rpl23 – 60S ribosomal protein L23, Xenopus tropicalis

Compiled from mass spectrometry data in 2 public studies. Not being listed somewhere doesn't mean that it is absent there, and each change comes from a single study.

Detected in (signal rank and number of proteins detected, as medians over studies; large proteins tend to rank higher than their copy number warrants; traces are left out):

  toe tip: #270 of 2300 (1 study)
  back skin: #320 of 2100 (1 study)
  toe tip with claw: #610 of 2100 (1 study)
  embryo: #720 of 1900 (1 study)

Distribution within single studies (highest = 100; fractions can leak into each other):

  toe tip 100, back skin 87, toe tip with claw 32

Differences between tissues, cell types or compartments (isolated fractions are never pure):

  Xenopus tropicalis; clawed inner toe tips vs back skin: 2.4-fold lower (n=3)